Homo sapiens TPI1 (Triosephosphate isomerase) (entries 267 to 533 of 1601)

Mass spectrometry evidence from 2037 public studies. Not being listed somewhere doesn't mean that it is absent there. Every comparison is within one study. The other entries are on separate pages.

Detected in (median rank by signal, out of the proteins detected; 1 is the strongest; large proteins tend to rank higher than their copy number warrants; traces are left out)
• air-liquid interface bronchial epithelial cultures (Homo sapiens with Rhinovirus C) — rank 24 of 1900 (1 study)
• ovarian clear cell carcinoma cells — rank 43 of 6100 (1 study)
• double-positive cells — rank 42 of 5800 (1 study)
• SUIT-2 cells — rank 26 of 2300 (2 studies, 26 to 27)
• thyroid gland — rank 35 of 4000 (3 studies, 20 to 89)
• MEG-01 cells — rank 48 of 7300 (2 studies, 35 to 60)
• kidney organoids — rank 34 of 3800 (2 studies, 12 to 57)
• cerebellum — rank 34 of 3700 (5 studies, 15 to 210)
• myotubes — rank 28 of 2500 (3 studies, 15 to 190)
• cerebral organoids — rank 41 of 5400 (9 studies, middle half 19 to 79)
• left ventricle myocardium — rank 29 of 2700 (3 studies, 25 to 230)
• brainstem organoids — rank 31 of 3000 (1 study)
• MCF7 cells — rank 36 of 4100 (38 studies, middle half 26 to 78)
• Capan-2 cells — rank 28 of 2400 (3 studies, 20 to 31)
• HPAC cells — rank 28 of 2400 (3 studies, 27 to 29)
• differentiated neural progenitor cells — rank 44 of 5900 (1 study)
• A375R cells — rank 43 of 5600 (1 study)
• pancreatic cancer cell lines — rank 34 of 3500 (1 study)
• LN-229 cells — rank 26 of 2000 (2 studies, 18 to 33)
• kidney endothelial cells — rank 53 of 8500 (1 study)
• iPSC-derived retinal pigment epithelium — rank 50 of 7600 (1 study)
• thymus — rank 32 of 3100 (1 study)
• iPSC-derived microglia — rank 40 of 4800 (4 studies, 27 to 60)
• WM239A cells — rank 49 of 7200 (1 study)
• THP-1 cells (Homo sapiens with Mycobacterium marinum) — rank 32 of 3100 (1 study)
• endothelial colony forming cells — rank 53 of 8300 (1 study)
• mature monocyte-derived dendritic cells (Homo sapiens with human herpesvirus 2) — rank 36 of 3800 (1 study)
• PL45 cells — rank 29 of 2500 (1 study)
• A549-ACE2 cells (Homo sapiens with Severe acute respiratory syndrome-related coronavirus) — rank 44 of 5700 (1 study)
• KMS-34 cells — rank 40 of 4700 (1 study)
• KM12L4a cells — rank 44 of 5600 (1 study)
• bronchial epithelial cells (Homo sapiens with Severe acute respiratory syndrome coronavirus 2) — rank 43 of 5400 (1 study)
• diffuse intrinsic pontine glioma cells — rank 30 of 2600 (1 study)
• BT-474 cells — rank 45 of 5800 (4 studies, 34 to 370)
• terminal ileum — rank 23 of 1500 (1 study)
• SUM159PT cells — rank 44 of 5600 (6 studies, 28 to 150)
• left atrium — rank 43 of 5300 (1 study)
• Hep3B2.1-7 cells — rank 48 of 6600 (1 study)
• AML cells — rank 46 of 6000 (3 studies, 24 to 84)
• SNU-C5 cells — rank 53 of 8000 (1 study)
• head and neck squamous cell carcinoma tumor — rank 57 of 9200 (1 study)
• jejunal enteroids — rank 49 of 6700 (1 study)
• JJN-3 cells — rank 55 of 8400 (1 study)
• U-937 cells — rank 42 of 4900 (7 studies, 7 to 140)
• AsPC-1 cells — rank 38 of 4000 (3 studies, 31 to 44)
• RPE1 cells — rank 33 of 3000 (6 studies, 9 to 88)
• HCA2 fibroblasts — rank 27 of 2000 (1 study)
• LNCaP cells — rank 43 of 5000 (8 studies, middle half 22 to 54)
• skin-derived mast cells — rank 39 of 4100 (1 study)
• bronchial epithelial cells (Homo sapiens with Severe acute respiratory syndrome-related coronavirus) — rank 45 of 5400 (1 study)
• CD8+ T cells — rank 28 of 2100 (5 studies, 13 to 30)
• aortic endothelial cells — rank 48 of 6100 (2 studies, 42 to 54)
• cultured cancer cells — rank 56 of 8300 (1 study)
• dermal fibroblasts — rank 45 of 5300 (10 studies, middle half 36 to 64)
• HPAF-II cells — rank 32 of 2700 (3 studies, 8 to 43)
• HPDE cells — rank 31 of 2500 (1 study)
• PC-3 cells — rank 47 of 5800 (10 studies, middle half 34 to 64)
• iPSC-derived macrophages — rank 42 of 4500 (4 studies, 7 to 75)
• SK-N-SH cells (Homo sapiens with West Nile virus) — rank 35 of 3200 (1 study)
• UPMM2 cells — rank 34 of 3000 (1 study)
• H226 cells — rank 35 of 3100 (1 study)
• A549-ACE2 cells — rank 47 of 5700 (3 studies, 24 to 230)
• bronchial epithelial cells — rank 38 of 3700 (3 studies, 34 to 47)
• MD55A3 cells — rank 55 of 7700 (1 study)
• amygdala — rank 26 of 1700 (1 study)
• triple-negative breast cancer cells — rank 30 of 2300 (1 study)
• bone marrow mesenchymal progenitor cells — rank 37 of 3500 (1 study)
• skeletal muscle — rank 29 of 2100 (17 studies, middle half 27 to 44)
• LN-18 cells — rank 30 of 2300 (1 study)
• HLE-B3 cells — rank 43 of 4600 (1 study)
• OE19 cells — rank 36 of 3200 (1 study)
• cultured adipocytes — rank 49 of 6000 (1 study)
• brown adipocytes — rank 35 of 3100 (1 study)
• proximal colon — rank 25 of 1600 (1 study)
• cancer cell lines — rank 53 of 6900 (2 studies, 42 to 64)
• A549-ACE2 cells (Homo sapiens with Severe acute respiratory syndrome coronavirus 2) — rank 48 of 5700 (3 studies, 25 to 230)
• PEER cells — rank 37 of 3400 (1 study)
• colon submucosa/wall — rank 35 of 3000 (1 study)
• Caki-1 cells — rank 30 of 2200 (3 studies, 20 to 41)
• IGROV1 cells — rank 46 of 5200 (1 study)
• podocytes — rank 33 of 2700 (2 studies, 31 to 35)
• U-87 MG cells — rank 46 of 5200 (4 studies, 21 to 370)
• CD34+ bone marrow cells — rank 41 of 4100 (1 study)
• HGEK-16 gingival keratinocytes (Homo sapiens with Aggregatibacter aphrophilus with Aggregatibacter actinomycetemcomitans) — rank 37 of 3300 (1 study)
• SK-MEL-2 cells — rank 52 of 6600 (1 study)
• cardiac endothelial cells — rank 59 of 8400 (1 study)
• synovial fibroblasts — rank 30 of 2200 (3 studies, 14 to 35)
• low-grade serous ovarian carcinoma cell lines — rank 48 of 5500 (1 study)
• glioblastoma — rank 38 of 3400 (8 studies, middle half 27 to 48)
• SaOS-2 cells — rank 48 of 5400 (2 studies, 21 to 75)
• pluripotent stem cell-derived neurons — rank 42 of 4100 (1 study)
• vertebra — rank 50 of 5700 (1 study)
• brain organoids (Homo sapiens with Oropouche virus) — rank 48 of 5200 (1 study)
• KCNR cells — rank 62 of 8700 (1 study)
• kidney — rank 35 of 2700 (10 studies, middle half 16 to 56)
• NCI-H929 cells — rank 62 of 8500 (1 study)
• organotypic epidermis — rank 55 of 6700 (1 study)
• monocytes — rank 36 of 2900 (4 studies, 27 to 45)
• SK-N-SH cells — rank 39 of 3300 (1 study)
• ARPE-19 cells — rank 55 of 6600 (2 studies, 27 to 83)
• bone marrow mesenchymal stem cells — rank 43 of 4000 (3 studies, 18 to 280)
• coronary artery smooth muscle cells — rank 41 of 3600 (2 studies, 34 to 48)
• A549 cells (Homo sapiens with Severe acute respiratory syndrome coronavirus 2) — rank 44 of 4100 (4 studies, 31 to 120)
• CHME3 cells — rank 42 of 3800 (1 study)
• temporal lobe — rank 42 of 3800 (1 study)
• H292 cells — rank 28 of 1700 (1 study)
• Ramos cells — rank 46 of 4500 (5 studies, 35 to 120)
• SiHa cells (Homo sapiens with Human papillomavirus type 16) — rank 43 of 3900 (1 study)
• colon mucosa — rank 42 of 3700 (4 studies, 31 to 50)
• UPMM3 cells — rank 39 of 3200 (1 study)
• SK-N-SH cells (Homo sapiens with Japanese encephalitis virus) — rank 39 of 3200 (1 study)
• bone marrow mesenchymal stromal cells — rank 48 of 4800 (2 studies, 31 to 65)
• OMM2.5 cells — rank 40 of 3400 (1 study)
• cerebral cortex — rank 47 of 4600 (6 studies, 23 to 96)
• choroid plexus organoids — rank 55 of 6300 (1 study)
• EA.hy926 cells — rank 62 of 7900 (2 studies, 40 to 83)
• CD4+ T cells — rank 36 of 2700 (5 studies, 23 to 480)
• NCI-H1975 cells — rank 52 of 5500 (2 studies, 37 to 66)
• T24 cells — rank 38 of 3000 (3 studies, 29 to 78)
• SK-HEP-1 cells — rank 42 of 3600 (1 study)
• astrocytes — rank 44 of 4000 (3 studies, 18 to 120)
• prostate tumor xenograft — rank 27 of 1500 (1 study)
• myoblasts (Homo sapiens with Zika virus) — rank 40 of 3300 (1 study)
• UM-UC-3 cells — rank 45 of 4100 (2 studies, 30 to 60)
• skin organoid epidermis — rank 59 of 7100 (1 study)
• spleen — rank 40 of 3200 (1 study)
• peripheral blood leukemia cells — rank 53 of 5600 (3 studies, 37 to 78)
• hippocampus — rank 46 of 4100 (4 studies, 37 to 470)
• iPSC-derived endothelial cells — rank 58 of 6700 (1 study)
• distal colon — rank 28 of 1600 (1 study)
• NCI-H1650 cells — rank 41 of 3300 (1 study)
• frontal cortex — rank 42 of 3500 (6 studies, 11 to 270)
• KKU-100 cells — rank 8 of 130 (1 study)
• HAP1 cells — rank 60 of 7000 (12 studies, middle half 40 to 220)
• K562 cells — rank 54 of 5900 (24 studies, middle half 43 to 140)
• MUTZ-3 cells — rank 46 of 4200 (1 study)
• SNU-423 cells — rank 58 of 6600 (1 study)
• Huh7 cells — rank 58 of 6500 (14 studies, middle half 36 to 85)
• limbal epithelial stem cells — rank 46 of 4100 (1 study)
• MOLM-13 cells — rank 50 of 4800 (4 studies, 29 to 330)
• HT-1080 cells — rank 51 of 5000 (5 studies, 26 to 60)
• HUVEC — rank 56 of 6000 (7 studies, 24 to 830)
• MDA-MB-231 cells — rank 46 of 4100 (40 studies, middle half 31 to 90)
• CHLA-266 cells — rank 38 of 2700 (1 study)
• peripheral blood mononuclear cells — rank 56 of 5900 (5 studies, 32 to 160)
• HGEK-16 gingival keratinocytes (Homo sapiens with Aggregatibacter aphrophilus) — rank 42 of 3300 (1 study)
• N/TERT keratinocytes — rank 50 of 4700 (1 study)
• H1688 cells — rank 34 of 2200 (1 study)
• OCI-AML2 cells — rank 53 of 5200 (2 studies, 38 to 68)
• HepG2 cells — rank 56 of 5800 (21 studies, middle half 35 to 95)
• SK-N-SH cells (Homo sapiens with Severe acute respiratory syndrome coronavirus 2) — rank 50 of 4600 (1 study)
• U1 cells (Homo sapiens with Human immunodeficiency virus 1) — rank 59 of 6400 (1 study)
• jejunal mucosa — rank 59 of 6400 (1 study)
• Ewing sarcoma xenograft tumors (Homo sapiens with Mus musculus) — rank 55 of 5600 (1 study)
• Mono-Mac-6 cells — rank 57 of 6000 (1 study)
• cancer-associated fibroblasts — rank 60 of 6700 (2 studies, 41 to 80)
• glioma stem cells — rank 62 of 7000 (3 studies, 4 to 120)
• lung tumor — rank 51 of 4700 (5 studies, 28 to 380)
• SH-SY5Y cells — rank 62 of 7100 (16 studies, middle half 23 to 100)
• pancreatic duct-like organoids — rank 54 of 5200 (2 studies, 48 to 59)
• Huh7 cells (Homo sapiens with SARS coronavirus) — rank 60 of 6500 (1 study)
• cortical plate — rank 38 of 2600 (1 study)
• ALL-SIL cells — rank 43 of 3300 (1 study)
• mature monocyte-derived dendritic cells (Homo sapiens with human herpesvirus 1) — rank 46 of 3800 (1 study)
• NB1 cells — rank 68 of 8300 (2 studies, 33 to 100)
• kidney tubulointerstitium — rank 62 of 6800 (1 study)
• lymphoma cell lines — rank 72 of 9100 (1 study)
• NCI-H292 cells — rank 34 of 2000 (1 study)
• HK-2 cells — rank 52 of 4600 (2 studies, 28 to 75)
• skin fibroblasts — rank 48 of 3900 (10 studies, middle half 32 to 140)
• amnion — rank 35 of 2100 (1 study)
• astrocytes (Homo sapiens with Severe acute respiratory syndrome coronavirus 2) — rank 57 of 5600 (1 study)
• adrenal gland — rank 61 of 6300 (3 studies, 49 to 90)
• DAOY cells — rank 60 of 5900 (2 studies, 20 to 99)
• brain — rank 48 of 3800 (7 studies, 30 to 190)
• rectal cancer — rank 49 of 4000 (1 study)
• MM6 cells — rank 60 of 5900 (1 study)
• induced pluripotent stem cells — rank 65 of 7000 (20 studies, middle half 40 to 120)
• A-498 cells — rank 57 of 5300 (2 studies, 36 to 78)
• MelJuSo cells — rank 56 of 5000 (2 studies, 42 to 70)
• SUP-T1 cells — rank 41 of 2700 (2 studies, 39 to 43)
• pancreatic neuroendocrine neoplasm — rank 66 of 7000 (1 study)
• SUIT-2.028 cells — rank 33 of 1700 (1 study)
• MRC-5 cells — rank 47 of 3500 (3 studies, 29 to 150)
• colon cancer cells — rank 62 of 6100 (1 study)
• cortical neurons — rank 37 of 2200 (1 study)
• skeletal muscle fibers — rank 37 of 2200 (7 studies, 27 to 340)
• LM3 cells — rank 58 of 5300 (1 study)
• HGEK-16 gingival keratinocytes (Homo sapiens with Aggregatibacter actinomycetemcomitans) — rank 46 of 3300 (1 study)
• SKM-1 cells — rank 62 of 6000 (1 study)
• KBM-7 cells — rank 70 of 7500 (1 study)
• retinal pigment epithelium — rank 68 of 7100 (1 study)
• A549-hACE2 cells — rank 66 of 6700 (1 study)
• nasal epithelium ALI culture — rank 53 of 4300 (1 study)
• adrenal medulla — rank 40 of 2400 (1 study)
• iPSC-derived neural cells — rank 74 of 8300 (1 study)
• cardiac fibroblasts — rank 46 of 3200 (2 studies, 39 to 53)
• stem cell-derived islets — rank 56 of 4700 (1 study)
• BJ fibroblasts — rank 41 of 2500 (1 study)
• pancreatic β-like cell spheroids — rank 40 of 2400 (1 study)
• QH cells — rank 49 of 3500 (1 study)
• DKFZ-BT40 cells — rank 62 of 5600 (1 study)
• dorsolateral prefrontal cortex — rank 44 of 2800 (1 study)
• pelvis — rank 61 of 5400 (1 study)
• WM-266-4 cells — rank 41 of 2500 (1 study)
• heart left ventricle — rank 46 of 3100 (5 studies, 33 to 120)
• right atrial appendage — rank 52 of 3900 (1 study)
• keratinocytes — rank 53 of 4100 (6 studies, 36 to 100)
• A549-hACE2 cells (Homo sapiens with Severe acute respiratory syndrome coronavirus 2) — rank 68 of 6700 (1 study)
• iPSC-derived cardiomyocytes — rank 56 of 4600 (8 studies, middle half 29 to 89)
• RPMI-8226 cells — rank 58 of 4900 (3 studies, 30 to 120)
• dermal lymphatic endothelial cells — rank 57 of 4600 (1 study)
• H1975 cells — rank 46 of 3000 (1 study)
• colorectal adenoma — rank 60 of 5200 (2 studies, 59 to 62)
• Flp-In T-REx 293 cells — rank 77 of 8300 (1 study)
• mature monocyte-derived dendritic cells — rank 52 of 3800 (1 study)
• trophoblast stem cells — rank 61 of 5200 (2 studies, 45 to 77)
• kidney tubular epithelial cells — rank 82 of 9200 (1 study)
• nasal secretions — rank 32 of 1400 (1 study)
• pancreatic islets — rank 59 of 4700 (3 studies, 31 to 91)
• ACH-3P cells — rank 44 of 2600 (1 study)
• SKOV3-IP1 cells — rank 69 of 6300 (1 study)
• iPSC-derived neurons — rank 72 of 6800 (6 studies, 28 to 110)
• luminal progenitor cells — rank 67 of 5800 (1 study)
• ES-2 cells — rank 61 of 4800 (1 study)
• HMEC-1 cells — rank 51 of 3300 (1 study)
• SK-N-BE(2)-C cells — rank 61 of 4700 (1 study)
• monocyte-derived dendritic cells — rank 41 of 2100 (1 study)
• Huh7 cells (Homo sapiens with Severe acute respiratory syndrome coronavirus 2) — rank 68 of 5900 (2 studies, 38 to 99)
• PANC-1 cells — rank 55 of 3800 (10 studies, middle half 41 to 84)
• muscle-tendon tissue — rank 49 of 3000 (1 study)
• OSU-CLL cells — rank 26 of 840 (1 study)
• iPSC-derived astrocytes (Homo sapiens with JC polyomavirus) — rank 78 of 7600 (1 study)
• nasal epithelium ALI culture (Homo sapiens with Severe acute respiratory syndrome coronavirus 2) — rank 59 of 4300 (1 study)
• HGEK-16 gingival keratinocytes — rank 50 of 3100 (1 study)
• ileum — rank 54 of 3500 (1 study)
• SK-N-BE(2) cells (Homo sapiens with Human alphaherpesvirus 3) — rank 68 of 5600 (1 study)
• metastatic pancreatic ductal adenocarcinoma tumor — rank 76 of 7000 (1 study)
• Kasumi-1 cells — rank 61 of 4500 (3 studies, 23 to 86)
• SK-OV-3 cells — rank 54 of 3400 (6 studies, 4 to 100)
• MCF10A cells — rank 54 of 3400 (11 studies, middle half 29 to 70)
• bone marrow plasma cells — rank 65 of 4900 (2 studies, 29 to 100)
• OKF6/TERT1 cells — rank 60 of 4100 (1 study)
• K029A cells — rank 76 of 6600 (1 study)
• bone marrow — rank 58 of 3800 (2 studies, 18 to 98)
• UPMD2 cells — rank 53 of 3200 (1 study)
• 786-O cells — rank 38 of 1600 (3 studies, 29 to 60)
• brainstem — rank 60 of 4000 (1 study)
• HFF-1 cells — rank 65 of 4700 (4 studies, 19 to 180)
• AGS cells — rank 69 of 5300 (3 studies, 56 to 89)
• iPSC-derived cardiac cells — rank 79 of 6800 (1 study)
• HaCaT cells — rank 46 of 2300 (10 studies, middle half 34 to 76)
• THP-1 cells — rank 64 of 4400 (19 studies, middle half 52 to 110)
• HPNE cells — rank 50 of 2600 (2 studies, 31 to 68)
• Huh7 cells (Homo sapiens with Poliovirus) — rank 41 of 1800 (1 study)
• olfactory bulb — rank 54 of 3000 (2 studies, 26 to 81)
• fibroblasts (Homo sapiens with human cytomegalovirus) — rank 79 of 6600 (1 study)
• hepatocyte spheroids — rank 55 of 3200 (3 studies, 41 to 57)
• naive pluripotent stem cells — rank 64 of 4300 (1 study)
• CD4+ CAR-T cells — rank 70 of 5100 (1 study)
• NIH:OVCAR-3 cells — rank 69 of 4900 (1 study)
• iPSC-derived neuronal cells — rank 86 of 7600 (1 study)
• neuroblastoma cells — rank 39 of 1600 (3 studies, 24 to 110)
• ventricular zone — rank 50 of 2600 (1 study)
• CFPAC-1 cells — rank 46 of 2200 (2 studies, 45 to 47)
• white matter — rank 44 of 2000 (6 studies, 20 to 140)
• Huh1 cells — rank 76 of 5900 (2 studies, 38 to 110)